**Zea mays Heat shock 70 kDa protein (ZEAMMB73_Zm00001d013842) [A0A1D6GMN3]**

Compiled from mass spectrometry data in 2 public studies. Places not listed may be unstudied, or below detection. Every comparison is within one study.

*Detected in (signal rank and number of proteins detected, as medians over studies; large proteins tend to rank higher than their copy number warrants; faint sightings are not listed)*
- embryo; rank 610 of 1700 (1 study)
- leaf; rank 720 of 1700 (1 study)
- callus; rank 1000 of 1400 (1 study)

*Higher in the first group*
- water stress vs well-watered, in leaves of drought-sensitive popcorn inbred line L61 (Zea mays var. everta): 1.6-fold (n=3)

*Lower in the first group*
- callus induced from immature embryo (one month) vs immature embryo, in callus induced in culture from immature zygotic embryos of maize Tuxpeño VS-535 vs immature zygotic embryos of maize Tuxpeño VS-535: 1.6-fold (n=3)